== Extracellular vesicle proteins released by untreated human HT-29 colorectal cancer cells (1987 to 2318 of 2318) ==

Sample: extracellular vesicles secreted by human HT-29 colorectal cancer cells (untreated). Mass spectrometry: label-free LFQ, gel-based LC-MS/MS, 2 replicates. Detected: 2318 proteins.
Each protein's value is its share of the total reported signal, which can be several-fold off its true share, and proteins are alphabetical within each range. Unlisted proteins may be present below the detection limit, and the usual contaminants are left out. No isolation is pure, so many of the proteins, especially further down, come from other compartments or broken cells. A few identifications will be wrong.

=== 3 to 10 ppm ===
AASDHPPT [usual location: cytoplasm and cytosol]
ABRAXAS2 [usual location: cytoplasm and nucleus]
ACP2 [usual location: lysosome]
ACSL1 [usual location: mitochondrion and peroxisome]
ACSL3 [usual location: mitochondrion and peroxisome]
ADAR [usual location: cytoplasm and nucleus]
ADPRS [usual location: nucleus and cytoplasm]
AGA [usual location: lysosome]
AGAP3/AGAP1 [usual location: cytoplasm]
AGR3 [usual location: endoplasmic reticulum]
AIFM1 [usual location: mitochondrion and cytoplasm]
ALDH18A1 [usual location: mitochondrion]
ALDH3B1/ALDH3B2 [usual location: cell membrane]
AP3D1 [usual location: cytoplasm and Golgi]
AP3S1 [usual location: Golgi and cytoplasmic vesicle membrane]
APOBEC3C [usual location: nucleus and cytoplasm]
APOL2 [usual location: cytoplasm]
ARAF/BRAF/RAF1
ARFGEF1 [usual location: cytoplasm and perinuclear region]
ARFGEF2 [usual location: cytoplasm and membrane]
ARFIP2 [usual location: Golgi]
ARHGEF2 [usual location: cytoplasm and cytoskeleton]
ARL1 [usual location: Golgi and membrane]
ARL2 [usual location: mitochondrion and cytoplasm]
ATF6B [usual location: endoplasmic reticulum and nucleus]
ATP11C [usual location: cell membrane and endoplasmic reticulum]
ATP13A3 [usual location: recycling endosome membrane and early endosome membrane]
ATP2C1 [usual location: Golgi]
ATP5PO [usual location: mitochondrion]
ATP6V1B1 [usual location: apical cell membrane and basolateral cell membrane]
ATP7A [usual location: Golgi and cell membrane]
BCL2L12
BMP1/TLL2/TLL1 [usual location: Golgi and secreted]
BSPRY [usual location: cytoplasm and membrane]
C12orf57 [usual location: cytoplasm]
CCAR2 [usual location: nucleus and cytoplasm]
CCN3 [usual location: secreted and cytoplasm]
CD14 [usual location: cell membrane and secreted]
CDC42BPB [usual location: cytoplasm and cell membrane]
CDC5L [usual location: nucleus and cytoplasm]
CDCA8 [usual location: nucleus and nucleolus]
CHD4 [usual location: nucleus and cytoplasm]
CISD2 [usual location: endoplasmic reticulum and mitochondrion]
CKAP4 [usual location: endoplasmic reticulum and cell membrane]
CNNM4 [usual location: cell membrane]
CNOT11 [usual location: cytoplasm and nucleus]
COG1 [usual location: Golgi]
COG4 [usual location: cytoplasm and cytosol]
COG5 [usual location: cytoplasm and cytosol]
COG7 [usual location: Golgi]
COLGALT1 [usual location: endoplasmic reticulum]
COPG2 [usual location: cytoplasm and cytosol]
COPS7A [usual location: cytoplasm and nucleus]
CPSF3 [usual location: nucleus]
CREG1 [usual location: secreted]
CRYBG1
CSNK1G1 [usual location: cytoplasm]
CSTF3 [usual location: nucleus]
CTDSPL [usual location: nucleus]
DCTN2 [usual location: cytoplasm and cytoskeleton]
DCTN4 [usual location: cytoplasm and cytoskeleton]
DDX27 [usual location: nucleus and nucleolus]
DDX46 [usual location: nucleus and cajal body]
DENND2D [usual location: cytoplasm]
DERA [usual location: cytoplasm and cytoplasmic granule]
DKK4 [usual location: secreted]
DLST [usual location: mitochondrion and nucleus]
DNAAF10 [usual location: dynein axonemal particle]
DNAAF5 [usual location: cytoplasm and dynein axonemal particle]
DNAH7 [usual location: cytoplasm and cytoskeleton]
DNAJB2 [usual location: cytoplasm and nucleus]
DNAJC10 [usual location: endoplasmic reticulum]
DOCK11
DPEP1 [usual location: apical cell membrane and cell projection]
DTD1 [usual location: nucleus and cytoplasm]
ECH1 [usual location: mitochondrion and peroxisome]
ECHDC1 [usual location: cytoplasm and cytosol]
ECPAS [usual location: endoplasmic reticulum and endosome]
EIF2B4 [usual location: cytoplasm and cytosol]
ELMO3 [usual location: cytoplasm]
ELP1 [usual location: cytoplasm and nucleus]
EMD [usual location: nucleus]
EML3 [usual location: cytoplasm and cytoskeleton]
ENTPD2 [usual location: cell membrane and endoplasmic reticulum]
EPB41 [usual location: cytoplasm and cytoskeleton]
EPN1 [usual location: cytoplasm and cell membrane]
ETFA [usual location: mitochondrion]
EXOC2 [usual location: midbody and midbody ring]
EXOC3 [usual location: cytoplasm and perinuclear region]
EXOC5 [usual location: cytoplasm and midbody]
EXOC8 [usual location: cytoplasm and perinuclear region]
EXOSC2 [usual location: cytoplasm and nucleus]
FAF1 [usual location: nucleus]
FAH
FAHD2A/FAHD2B [usual location: mitochondrion]
FAM120A/FAM120A2P [usual location: cytoplasm and cell membrane]
FARP2
FCGRT [usual location: cell membrane and endosome membrane]
FKBP2 [usual location: endoplasmic reticulum]
FKBP5 [usual location: cytoplasm and nucleus]
FMNL2/FMNL3 [usual location: cytoplasm]
FNBP1L [usual location: cytoplasm and cytoskeleton]
GALK1
GALNT7 [usual location: Golgi]
GAPVD1 [usual location: membrane and endosome]
GATD1 [usual location: secreted and early endosome]
GBE1
GCHFR [usual location: nucleus and cytoplasm]
GLTP [usual location: cytoplasm]
GMPPA [usual location: cytoplasm]
GNA14
GOLPH3 [usual location: Golgi and mitochondrion]
GPX4 [usual location: mitochondrion and cytoplasm]
GSTT1 [usual location: cytoplasm]
HDHD2
HINT3 [usual location: cytoplasm and nucleus]
HNRNPH2 [usual location: nucleus and nucleoplasm]
HOOK1 [usual location: cytoplasm and cytoskeleton]
HSD17B11 [usual location: endoplasmic reticulum and lipid droplet]
HSPA2 [usual location: cytoplasm and cytoskeleton]
IDH2 [usual location: mitochondrion]
IDUA [usual location: lysosome]
IMMT [usual location: mitochondrion]
IMPDH1 [usual location: cytoplasm and nucleus]
INF2 [usual location: cytoplasm and perinuclear region]
IRF3 [usual location: cytoplasm and nucleus]
IRGQ [usual location: lysosome and cytoplasmic vesicle]
ITPR3/ITPR2 [usual location: endoplasmic reticulum and cytoplasmic vesicle]
KIF13B/KIF13A [usual location: cytoplasm and cytoskeleton]
KIF20B [usual location: nucleus and cytoplasm]
KIF4A/KIF4B [usual location: nucleus and cytoplasm]
KNTC1 [usual location: cytoplasm and nucleus]
KPNA6/KPNA5
LAMTOR5 [usual location: lysosome and cytoplasm]
LCK [usual location: cell membrane and cytoplasm]
LLGL1 [usual location: early endosome membrane and Golgi]
LRCH1 [usual location: cytoplasm]
LTBP3 [usual location: secreted and extracellular space]
LYAR [usual location: nucleus and nucleolus]
MAN1B1 [usual location: endoplasmic reticulum]
MAN2A1 [usual location: Golgi]
MAN2B1 [usual location: lysosome]
MAP2K2 [usual location: cytoplasm and membrane]
MAP4 [usual location: cytoplasm and cytoskeleton]
MAPK13
MARVELD2 [usual location: cell membrane and cell junction]
MEAK7 [usual location: membrane and cytoplasm]
MED20 [usual location: nucleus]
METTL1 [usual location: nucleus]
METTL9 [usual location: endoplasmic reticulum and mitochondrion]
MGRN1/RNF157 [usual location: early endosome and cytoplasm]
MISP [usual location: cell junction and focal adhesion]
MMS19 [usual location: nucleus and cytoplasm]
MPST [usual location: cytoplasm and mitochondrion]
MRE11 [usual location: nucleus and chromosome]
MRTO4 [usual location: nucleus and nucleolus]
MSH6 [usual location: nucleus and chromosome]
MT-CO2 [usual location: mitochondrion]
MTA2 [usual location: nucleus]
MVD [usual location: cytoplasm]
MYCBP [usual location: cytoplasm and nucleus]
MYORG [usual location: nucleus and endoplasmic reticulum]
NAE1 [usual location: cell membrane]
NAGA [usual location: lysosome]
NBEAL1
NCDN [usual location: cytoplasm and cytosol]
NDFIP2 [usual location: endosome membrane and Golgi]
NDRG2 [usual location: cytoplasm and perinuclear region]
NELFB [usual location: nucleus]
NF2 [usual location: cell projection and filopodium membrane]
NIBAN1 [usual location: cytoplasm and membrane]
NIT1 [usual location: mitochondrion and cytoplasm]
NOSTRIN [usual location: cell membrane and cytoplasmic vesicle]
NR2C2AP [usual location: nucleus]
NSFL1C [usual location: nucleus and Golgi]
NUDCD2 [usual location: chromosome and centromere]
NUDT15
NUMBL [usual location: cytoplasm]
NUP88 [usual location: nucleus and nuclear pore complex]
OAS3 [usual location: cytoplasm and nucleus]
OGA [usual location: nucleus and cytoplasm]
ORMDL1/ORMDL2 [usual location: endoplasmic reticulum]
OSBPL3 [usual location: endoplasmic reticulum and cytoplasm]
OXR1 [usual location: mitochondrion]
PAAF1
PANK4 [usual location: cytoplasm]
PAPSS2
PARD3 [usual location: cytoplasm and endomembrane system]
PARD6B/PARD6A/PARD6G [usual location: cytoplasm and cell membrane]
PCDHGA10/PCDHGA11/PCDHGA5/… [usual location: cell membrane]
PCSK5 [usual location: secreted and endomembrane system]
PCYT1A/PCYT1B [usual location: cytoplasm and cytosol]
PDAP1
PDCD4 [usual location: nucleus and cytoplasm]
PDCL3 [usual location: cytoplasm and perinuclear region]
PIK3R1/PIK3R3
PLSCR4 [usual location: cell membrane and nucleus]
POLD2 [usual location: nucleus]
PON2
POP1 [usual location: nucleus and nucleolus]
PRIM2
PRKAA1/PRKAA2 [usual location: cytoplasm and nucleus]
PRKCD [usual location: cytoplasm and perinuclear region]
PRPF40A [usual location: nucleus]
PRSS56
PRXL2B [usual location: cytoplasm and cytosol]
PTBP3
PTER [usual location: cytoplasm and cytosol]
RAB4B [usual location: cell membrane and early endosome membrane]
RAB6B [usual location: Golgi and endoplasmic reticulum]
RAB9A/RAB9B [usual location: cell membrane and endoplasmic reticulum]
RANBP2/RGPD5/RGPD8/… [usual location: nucleus and nuclear pore complex]
RAP2A [usual location: midbody and cell projection]
RAP2C [usual location: cytoplasm and recycling endosome membrane]
RASA1 [usual location: cytoplasm]
RBM14 [usual location: nucleus and nucleolus]
RBM4/RBM4B [usual location: nucleus and nucleolus]
RBM47 [usual location: nucleus and cytoplasm]
RDH11 [usual location: endoplasmic reticulum]
RHOD [usual location: cell membrane and early endosome]
RHPN2/RHPN2P1 [usual location: cytoplasm and perinuclear region]
RNASEH2A [usual location: nucleus]
ROR2 [usual location: cell membrane]
RPL37A/RPL37AP8 [usual location: cytoplasm]
RPRD1B [usual location: nucleus]
RPS6KA1 [usual location: nucleus and cytoplasm]
RRP12 [usual location: nucleus and nucleolus]
SACM1L [usual location: endoplasmic reticulum and Golgi]
SAFB2 [usual location: cytoplasm and nucleus]
SCAMP1 [usual location: Golgi and recycling endosome membrane]
SEC16A [usual location: endoplasmic reticulum and Golgi]
SEC24D [usual location: cytoplasmic vesicle and copii-coated vesicle membrane]
SEMA3F [usual location: secreted]
SEMA4D [usual location: cell membrane]
SH3BGRL2 [usual location: nucleus]
SLC25A1 [usual location: mitochondrion]
SLC25A6/SLC25A4 [usual location: mitochondrion and membrane]
SLC29A2 [usual location: apical cell membrane and basolateral cell membrane]
SLC4A7 [usual location: basolateral cell membrane and apical cell membrane]
SMARCA4/SMARCA2 [usual location: nucleus]
SMARCC2 [usual location: nucleus]
SMURF1 [usual location: cytoplasm and cell membrane]
SMURF2 [usual location: nucleus and cytoplasm]
SNAP29 [usual location: cytoplasm and Golgi]
SNAPIN [usual location: membrane and cytoplasm]
SNX27 [usual location: early endosome membrane and cytoplasm]
SPAG9/MAPK8IP3 [usual location: cytoplasm and perinuclear region]
SRSF11 [usual location: nucleus]
STAT3 [usual location: cytoplasm and nucleus]
STK10 [usual location: cell membrane]
STK16 [usual location: cytoplasm and perinuclear region]
STOML2 [usual location: cell membrane and mitochondrion]
STX6 [usual location: Golgi and recycling endosome membrane]
SUPT5H [usual location: nucleus]
TCAF1 [usual location: cell membrane]
TCEA1 [usual location: nucleus]
TCN2 [usual location: secreted]
TEP1 [usual location: nucleus and chromosome]
TJP3 [usual location: cell membrane and cell junction]
TMEM30B [usual location: cell membrane]
TMEM33 [usual location: endoplasmic reticulum and melanosome]
TMPO [usual location: nucleus and chromosome]
TNFAIP8 [usual location: cytoplasm]
TNFRSF10B [usual location: membrane]
TNFSF10 [usual location: cell membrane and secreted]
TRA2B [usual location: nucleus]
TRIM47 [usual location: cytoplasm and nucleus]
TRIP13
TRIP6 [usual location: cytoplasm and cytoskeleton]
TRMT1 [usual location: mitochondrion and nucleus]
TRPM4 [usual location: cell membrane and endoplasmic reticulum]
TSPAN9 [usual location: membrane]
TTC1
TTC38
TUBB6 [usual location: cytoplasm and cytoskeleton]
TXLNA
UACA [usual location: nucleus and cytoplasm]
UAP1 [usual location: cytoplasm and cytosol]
UBAP2L [usual location: nucleus and chromosome]
UBE2T [usual location: nucleus]
UBE4A [usual location: cytoplasm]
UBR1 [usual location: cytoplasm and cytosol]
UBTF [usual location: nucleus and nucleolus]
UFC1
UNC119B/UNC119 [usual location: cell projection and cilium]
USP10 [usual location: cytoplasm and nucleus]
USP24
USP6NL [usual location: Golgi and cytoplasmic vesicle]
VPS18 [usual location: late endosome membrane and lysosome]
VPS33A [usual location: cytoplasmic vesicle and late endosome membrane]
VTI1B [usual location: early endosome membrane and late endosome membrane]
WDR13 [usual location: nucleus]
WDR20 [usual location: cytoplasm and nucleus]
WDR77 [usual location: nucleus and cytoplasm]
WNK1/WNK4 [usual location: cytoplasm and nucleus]
XPNPEP3 [usual location: mitochondrion and cytoplasm]
XPO4 [usual location: cytoplasm and nucleus]
YIPF4 [usual location: Golgi]
YIPF6 [usual location: Golgi]
YTHDF2 [usual location: cytoplasm and cytosol]
ZC3HAV1L
ZFR [usual location: nucleus and cytoplasm]

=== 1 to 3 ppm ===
ADRM1 [usual location: cytoplasm and nucleus]
B4GALT5/B4GALT6 [usual location: Golgi]
C17orf75 [usual location: Golgi and cytoplasmic vesicle]
DCAF11
DENND10/DENND10P1 [usual location: late endosome]
FCSK
FERMT3 [usual location: cell projection and podosome]
FLRT3/FLRT1 [usual location: cell membrane and presynaptic cell membrane]
HSD17B2 [usual location: endoplasmic reticulum]
LRP8 [usual location: cell membrane and secreted]
MIB1 [usual location: cytoplasm and cytoskeleton]
MX1/MX2 [usual location: cytoplasm and endoplasmic reticulum]
NDUFV2 [usual location: mitochondrion]
NUDT16L1 [usual location: nucleus]
NUP188 [usual location: nucleus and nuclear pore complex]
OCIAD2 [usual location: endosome and mitochondrion]
PRPSAP1
RIPOR1 [usual location: cytoplasm and Golgi]
SGPL1 [usual location: endoplasmic reticulum]
SHKBP1 [usual location: lysosome]
SLC5A1 [usual location: apical cell membrane]
STX8 [usual location: membrane]
TBCE [usual location: cytoplasm and cytoskeleton]
TMEM50A [usual location: membrane]
TRA2A [usual location: nucleus]
TRAF7 [usual location: cytoplasmic vesicle and cytoplasm]
UBE4B [usual location: cytoplasm and nucleus]
UTP23 [usual location: nucleus and nucleolus]

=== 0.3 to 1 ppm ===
MYL6B
ORMDL3